A0A1X8LR70, Uncharacterized protein, Zea mays

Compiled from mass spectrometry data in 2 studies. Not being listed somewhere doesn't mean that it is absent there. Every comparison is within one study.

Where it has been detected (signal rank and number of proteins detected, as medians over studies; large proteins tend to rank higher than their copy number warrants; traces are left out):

• callus [no. 230 of 1400 (1 study)]
• embryo [no. 350 of 1700 (1 study)]
• leaf [no. 820 of 1700 (1 study)]

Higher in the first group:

• callus induced from immature embryo (one month) vs immature embryo — callus induced in culture from immature zygotic embryos of maize Tuxpeño VS-535 vs immature zygotic embryos of maize Tuxpeño VS-535 — 1.6× (n=3)
• callus induced from mature embryo (one month) vs mature embryo — callus induced in culture from mature zygotic embryos of maize Tuxpeño VS-535 vs mature zygotic embryos of maize Tuxpeño VS-535 — 4.5× (n=3)

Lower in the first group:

• mature embryo vs immature embryo — mature zygotic embryos of maize Tuxpeño VS-535 vs immature zygotic embryos of maize Tuxpeño VS-535 — 1.9× (n=3)
• water stress vs well-watered — leaves of drought-sensitive popcorn inbred line L61 (Zea mays var. everta) — quantified only in sensitive irrigated (n=3)
• water stress vs well-watered — leaves of drought-tolerant popcorn inbred line L71 (Zea mays var. everta) — quantified only in tolerant irrigated (n=3)